Title: Mitochondrial import inner membrane translocase subunit Tim21 (TIMM21), Homo sapiens (entries 1 to 232 of 465)

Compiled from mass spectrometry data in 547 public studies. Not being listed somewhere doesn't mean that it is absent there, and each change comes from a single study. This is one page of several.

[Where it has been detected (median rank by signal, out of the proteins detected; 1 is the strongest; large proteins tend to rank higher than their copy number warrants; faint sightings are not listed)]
  myocardium: rank 510 of 2800 (1 study)
  interventricular septum: rank 840 of 5400 (1 study)
  CA1 region of hippocampus: rank 1200 of 5300 (1 study)
  heart: rank 1000 of 4200 (3 studies, 610 to 1800)
  CD4+ T cells: rank 1500 of 7700 (1 study)
  anterior lens capsule: rank 1300 of 5500 (1 study)
  left ventricle: rank 1300 of 5000 (5 studies, 820 to 2700)
  EBC-1 cells: rank 1600 of 7100 (1 study)
  heart left ventricle: rank 1300 of 4300 (4 studies, 850 to 1400)
  right atrial appendage: rank 1300 of 3900 (1 study)
  tumor pericytes: rank 1500 of 5600 (1 study)
  right atrium: rank 1500 of 5200 (2 studies, 1300 to 1700)
  soleus muscle: rank 1400 of 4700 (2 studies, 890 to 1900)
  OMM2.3 cells: rank 1200 of 3300 (1 study)
  substantia nigra: rank 1500 of 5000 (2 studies, 890 to 2200)
  kidney: rank 1600 of 5400 (2 studies, 940 to 2300)
  osteosarcoma cells: rank 1800 of 7100 (1 study)
  left ventricle myocardium: rank 1100 of 2700 (2 studies, 930 to 1400)
  MCF10A cells: rank 1900 of 7200 (5 studies, 780 to 3300)
  occipital artery: rank 1400 of 4200 (1 study)
  BLM cells: rank 1900 of 7700 (1 study)
  iPSC-derived cardioids: rank 1500 of 4600 (1 study)
  left atrium: rank 1600 of 5300 (1 study)
  liver spheroids: rank 1800 of 5900 (1 study)
  K029A cells: rank 1900 of 6600 (1 study)
  differentiated neural progenitor cells: rank 1800 of 5900 (1 study)
  MEG-01 cells: rank 2100 of 7300 (2 studies, 1900 to 2400)
  prefrontal cortex: rank 2400 of 8500 (1 study)
  temporal artery: rank 1700 of 4200 (1 study)
  Hs 578T cells: rank 2000 of 5800 (1 study)
  N/TERT-1 keratinocytes: rank 2200 of 6900 (1 study)
  giant cell tumor of bone cells: rank 2200 of 7000 (1 study)
  skeletal muscle: rank 1400 of 2800 (8 studies, middle half 1300 to 1600)
  right ventricle myocardium: rank 1400 of 2600 (1 study)
  SEM cells: rank 2500 of 8100 (1 study)
  GSC456 glioblastoma stem cells: rank 2300 of 7000 (1 study)
  left atrial appendage: rank 1300 of 2200 (1 study)
  HEL cells: rank 2100 of 5500 (1 study)
  HT-1080 cells: rank 2600 of 8200 (3 studies, 2400 to 3100)
  HL-60 cells: rank 2200 of 5700 (3 studies, 1900 to 3400)
  kidney tubulointerstitium: rank 2400 of 6800 (1 study)
  proximal tubular epithelial cells: rank 2300 of 6400 (1 study)
  LNCaP cells: rank 2300 of 6300 (5 studies, 1600 to 4200)
  H1299 cells: rank 2600 of 7500 (2 studies, 2200 to 2900)
  MKN45 cells: rank 1500 of 2400 (1 study)
  kidney cortex: rank 2400 of 6200 (1 study)
  CD8+ T cells: rank 1600 of 2900 (1 study)
  pancreatic cancer cells: rank 2300 of 5900 (2 studies, 1600 to 3100)
  WM239A cells: rank 2600 of 7200 (1 study)
  22Rv1 cells: rank 2400 of 6000 (5 studies, 1800 to 3500)
  mesangial cells: rank 2600 of 6800 (1 study)
  fibroblasts: rank 2700 of 7600 (1 study)
  mobilized peripheral blood CD34+ cells: rank 2800 of 8300 (1 study)
  Calu-3 cells: rank 2700 of 7400 (2 studies, 2200 to 3200)
  A549-ACE2 cells: rank 2400 of 5700 (3 studies, 2100 to 3800)
  trophectoderm-like cells: rank 2900 of 8600 (1 study)
  143B cells: rank 2100 of 4500 (1 study)
  leukemic stem/progenitor cells: rank 2800 of 7800 (1 study)
  LS174T cells: rank 2500 of 6000 (1 study)
  induced neurons: rank 2800 of 7600 (3 studies, 1800 to 4000)
  Huh7 cells (Homo sapiens with Severe acute respiratory syndrome coronavirus 2): rank 2800 of 7600 (1 study)
  bone marrow mesenchymal stem cells: rank 2700 of 7100 (1 study)
  IMR-90 cells: rank 2800 of 7500 (1 study)
  granulosa cells: rank 2500 of 5700 (1 study)
  NCI-H1975 cells: rank 2900 of 7900 (1 study)
  thoracic aorta: rank 2700 of 6800 (1 study)
  BE(2)-C cells: rank 2800 of 7400 (1 study)
  skin tumor: rank 2600 of 6500 (1 study)
  RKO cells: rank 2800 of 7000 (5 studies, 2200 to 3500)
  HFFF-TERT fibroblasts (Homo sapiens with Human betaherpesvirus 5): rank 2900 of 7800 (1 study)
  A549-ACE2 cells (Homo sapiens with Severe acute respiratory syndrome coronavirus 2): rank 2400 of 5200 (3 studies, 2300 to 2400)
  NUGC-4 cells: rank 1600 of 2300 (1 study)
  cardiac microtissues: rank 1800 of 2800 (1 study)
  SK-MEL-147 cells: rank 3000 of 8000 (1 study)
  cerebellum: rank 2000 of 3700 (1 study)
  skeletal muscle fibers: rank 1600 of 2300 (4 studies, 950 to 2200)
  SK-MEL-2 cells: rank 2700 of 6600 (1 study)
  Ishikawa cells: rank 2800 of 6800 (1 study)
  synovial membrane: rank 2800 of 7000 (1 study)
  Ewing sarcoma cells: rank 2900 of 7300 (1 study)
  U1 cells (Homo sapiens with Human immunodeficiency virus 1): rank 2700 of 6400 (1 study)
  primary hepatocytes: rank 2500 of 5400 (2 studies, 2200 to 2700)
  Flp-In T-REx 293 cells: rank 3100 of 8300 (1 study)
  293T cells: rank 2900 of 7600 (1 study)
  293T cells (Homo sapiens with Severe acute respiratory syndrome coronavirus 2): rank 3000 of 7600 (1 study)
  NCI-H2030 cells: rank 2700 of 6200 (1 study)
  limbal epithelial stem cells: rank 2200 of 4100 (1 study)
  Merkel cell carcinoma xenograft tumor (Homo sapiens with Mus musculus): rank 3600 of 11000 (1 study)
  A673 cells: rank 2700 of 5900 (2 studies, 1500 to 3800)
  iPSC-derived cardiac cells: rank 2900 of 6800 (1 study)
  kidney tubules: rank 2400 of 5000 (1 study)
  SNU-C5 cells (Homo sapiens with Escherichia coli): rank 3300 of 9100 (1 study)
  brainstem: rank 2200 of 4000 (1 study)
  MIA PaCa-2 cells: rank 2800 of 6100 (7 studies, 1900 to 4400)
  RH36 cells: rank 2300 of 4300 (1 study)
  Ramos cells: rank 2900 of 6600 (3 studies, 540 to 3800)
  Capan-2 cells: rank 2500 of 4900 (1 study)
  OKF6/TERT1 cells: rank 2300 of 4100 (1 study)
  HCT116 cells: rank 2900 of 6700 (17 studies, middle half 2700 to 3400)
  Calu-3 cells (Homo sapiens with Severe acute respiratory syndrome coronavirus 2): rank 3100 of 7400 (3 studies, 2600 to 3400)
  SUM159PT cells: rank 2700 of 5500 (3 studies, 2600 to 3500)
  HCT-15 cells: rank 2700 of 5400 (1 study)
  SNU-C5 cells: rank 3300 of 8000 (1 study)
  HAP1 cells: rank 3100 of 7100 (9 studies, middle half 2600 to 3700)
  embryonic stem cells: rank 3300 of 8100 (4 studies, 2900 to 3700)
  KM12SM cells: rank 3000 of 6700 (1 study)
  iPSC-derived astrocytes: rank 3100 of 6900 (2 studies, 2700 to 3400)
  PLB-985 cells: rank 2800 of 5900 (1 study)
  JHOC-5 cells: rank 3100 of 6900 (2 studies, 2900 to 3200)
  RPMI-8226 cells: rank 2900 of 6200 (2 studies)
  neural progenitor cells: rank 3200 of 7300 (3 studies, 3000 to 3600)
  cardiac organoids: rank 2700 of 5200 (2 studies, 2200 to 3200)
  patient-derived tumoroids: rank 3000 of 6600 (1 study)
  DLD-1 cells: rank 3500 of 8900 (3 studies, 3100 to 4200)
  PC-3 cells: rank 3100 of 6900 (7 studies, 1300 to 4200)
  colon goblet cells: rank 3100 of 6800 (1 study)
  OV231 cells: rank 3200 of 7200 (1 study)
  HEK293 Flp-In cells: rank 3500 of 8400 (1 study)
  keratinocytes: rank 2600 of 4600 (2 studies, 2200 to 2900)
  HPAF-II cells: rank 2700 of 4900 (1 study)
  ARPE-19 cells: rank 3500 of 8300 (1 study)
  foreskin fibroblasts: rank 3200 of 7200 (1 study)
  A549 cells (Homo sapiens with Influenza A virus): rank 3500 of 8600 (3 studies, 2200 to 3600)
  SH-SY5Y cells: rank 3500 of 8400 (9 studies, middle half 3300 to 3600)
  HepG2 cells: rank 3400 of 7700 (13 studies, middle half 2800 to 3900)
  liver: rank 2800 of 5300 (9 studies, middle half 2700 to 3700)
  ME-1 cells: rank 2900 of 5800 (1 study)
  LS180 cells: rank 4000 of 11000 (1 study)
  A549 cells: rank 3300 of 7300 (18 studies, middle half 3000 to 3800)
  prostate cancer cells: rank 3500 of 8400 (2 studies, 3200 to 3800)
  GP2d cells: rank 3000 of 6200 (1 study)
  KG-1 cells: rank 3000 of 6000 (1 study)
  patient-derived glioblastoma cells: rank 2500 of 4100 (1 study)
  THP-1 macrophages: rank 2900 of 5500 (2 studies, 2200 to 3600)
  cultured cancer cells: rank 3600 of 8300 (1 study)
  embryoid bodies: rank 3300 of 7200 (1 study)
  olfactory bulb: rank 2300 of 3300 (1 study)
  imBMEP-A cells: rank 2300 of 3500 (1 study)
  telencephalic organoids: rank 3000 of 5900 (1 study)
  K562 cells: rank 3300 of 6900 (16 studies, middle half 2700 to 3500)
  AC16 cells: rank 3200 of 6500 (2 studies, 3100 to 3200)
  kidney tubular epithelial cells: rank 3800 of 9200 (1 study)
  SIG-M5 cells: rank 3000 of 5800 (1 study)
  neural stem cells: rank 3600 of 8400 (2 studies, 3600 to 3700)
  iPSC-derived microglia: rank 2800 of 4800 (2 studies, 1700 to 3800)
  H460 cells: rank 3200 of 6500 (1 study)
  D283 Med cells: rank 3900 of 9600 (1 study)
  LX-2 cells: rank 3400 of 7300 (2 studies, 2500 to 4300)
  TIG-3 cells: rank 3300 of 6700 (1 study)
  HaCaT cells: rank 3400 of 7100 (4 studies, 1900 to 3600)
  MD55A3 cells: rank 3500 of 7700 (1 study)
  KM12L4a cells: rank 3000 of 5600 (1 study)
  pericytes: rank 3200 of 6500 (1 study)
  LGG275 astrocytoma cells: rank 2900 of 5300 (1 study)
  LPS141 cells: rank 3300 of 6600 (1 study)
  U2OS cells: rank 3500 of 7400 (9 studies, middle half 2800 to 3700)
  KM12C cells: rank 3300 of 6800 (1 study)
  pluripotent stem cells: rank 3000 of 5600 (1 study)
  SKM-1 cells: rank 3100 of 6000 (1 study)
  cultured adipocytes: rank 3200 of 6000 (1 study)
  iPSC-derived dopaminergic neurons: rank 3800 of 8800 (1 study)
  hepatocytes: rank 2900 of 5100 (3 studies, 2400 to 3300)
  prostate cancer organoids: rank 3400 of 7100 (1 study)
  neurons: rank 3100 of 5800 (1 study)
  osteoblasts: rank 3400 of 7100 (1 study)
  T-REx-293 cells: rank 3500 of 7100 (2 studies, 3400 to 3500)
  U-937 cells: rank 3300 of 6400 (3 studies, 2900 to 3600)
  iPSC-derived endothelial cells: rank 3400 of 6700 (1 study)
  iPSC-derived cardiomyocytes: rank 3300 of 6300 (4 studies, 2000 to 4100)
  HEK293 cells: rank 3500 of 7200 (25 studies, middle half 2600 to 4000)
  BT-549 cells: rank 3500 of 7000 (3 studies, 2200 to 4000)
  T cells: rank 2900 of 4900 (2 studies, 2100 to 3700)
  OVCAR-3 cells: rank 3900 of 8700 (2 studies, 3700 to 4000)
  SW620 cells: rank 3400 of 6800 (3 studies, 3400 to 4500)
  MOLM-13 cells: rank 3600 of 7600 (2 studies, 3600 to 3700)
  A375 cells: rank 3400 of 6800 (7 studies, 2300 to 4700)
  HSMM-C3 cells: rank 2700 of 4100 (1 study)
  LP-1 cells: rank 3800 of 8100 (1 study)
  OCI-AML2 cells: rank 3300 of 6100 (1 study)
  BT-20 cells: rank 3800 of 8100 (1 study)
  Huh7 cells (Homo sapiens with MERS coronavirus): rank 3500 of 6900 (1 study)
  LM2 cells: rank 3600 of 7400 (1 study)
  LNCaP AI cells: rank 3500 of 6700 (1 study)
  double-positive cells: rank 3200 of 5800 (1 study)
  RD cells: rank 3700 of 7700 (2 studies, 3000 to 4500)
  valve interstitial cells: rank 3700 of 7600 (1 study)
  pericytes (Homo sapiens with Human immunodeficiency virus 1 with Severe acute respiratory syndrome coronavirus 2): rank 3400 of 6500 (1 study)
  SW1463 cells: rank 3900 of 8600 (1 study)
  jejunal enterocytes: rank 3300 of 6200 (1 study)
  iPSC-derived macrophages: rank 3400 of 6400 (2 studies, 2400 to 4400)
  breast tumor: rank 2900 of 4600 (3 studies, 2300 to 3200)
  A549 cells (Homo sapiens with Simian adenovirus Y25 with Severe acute respiratory syndrome coronavirus 2): rank 3400 of 6400 (1 study)
  pericytes (Homo sapiens with Severe acute respiratory syndrome coronavirus 2): rank 3500 of 6500 (1 study)
  hTERT RPE-1 cells: rank 3600 of 7100 (1 study)
  HLE-B3 cells: rank 2900 of 4600 (1 study)
  bladder cancer cell lines: rank 3000 of 4900 (1 study)
  SK-OV-3 cells: rank 3000 of 4900 (2 studies, 2600 to 3400)
  OPM-2 cells: rank 3900 of 8100 (1 study)
  Panc-1 cells: rank 3500 of 6600 (5 studies, 1600 to 4000)
  A2780 cells: rank 3700 of 7300 (3 studies, 2800 to 4800)
  Huh7 cells: rank 3700 of 7400 (9 studies, middle half 2800 to 4500)
  Caco-2 cells: rank 3700 of 7400 (1 study)
  iPSC-derived midbrain progenitor cells: rank 3500 of 6700 (1 study)
  dermal fibroblasts: rank 3300 of 5800 (3 studies, 1200 to 5500)
  microglia: rank 3700 of 7200 (1 study)
  iPSC-derived retinal pigment epithelium: rank 3800 of 7600 (1 study)
  HEK293T cells: rank 3700 of 7200 (14 studies, middle half 3100 to 4400)
  SW480 cells: rank 3800 of 7400 (6 studies, 3000 to 5500)
  Jurkat cells: rank 3800 of 7500 (5 studies, 3100 to 4700)
  iPSC-derived neurons: rank 4000 of 8100 (3 studies, 3900 to 5200)
  induced pluripotent stem cells: rank 3900 of 7800 (11 studies, middle half 3100 to 4600)
  KMS-34 cells: rank 3000 of 4700 (1 study)
  TT cells: rank 4000 of 8100 (1 study)
  NCI-H929 cells: rank 4100 of 8500 (1 study)
  T24 cells: rank 3900 of 7700 (2 studies, 3500 to 4200)
  Caco-2 cells (Homo sapiens with Severe acute respiratory syndrome coronavirus 2): rank 3800 of 7400 (1 study)
  MCF7 cells: rank 3800 of 7200 (11 studies, middle half 3300 to 4200)
  retinal pigment epithelium: rank 3700 of 7100 (1 study)
  Mono-Mac-6 cells: rank 3400 of 6000 (1 study)
  SD-1 cells: rank 3400 of 5700 (1 study)
  HaCaT cells (Homo sapiens with Human alphaherpesvirus 1): rank 3400 of 5800 (1 study)
  HMy2.C1R cells: rank 3900 of 7700 (1 study)
  PEO1 cells: rank 3600 of 6300 (1 study)
  MDA-MB-231 cells: rank 3600 of 6400 (13 studies, middle half 3300 to 4200)
  UT-7 cells: rank 3500 of 5900 (1 study)
  gastric cancer cell lines: rank 3900 of 7500 (1 study)
  colon organoids: rank 3900 of 7500 (1 study)
  T47D cells: rank 3800 of 6900 (1 study)
  cultured breast cell line: rank 3800 of 6900 (1 study)
  OVSAHO cells: rank 3200 of 5000 (1 study)
  myotubes: rank 3200 of 4800 (1 study)
  HEL92.1.7 cells: rank 3500 of 5800 (1 study)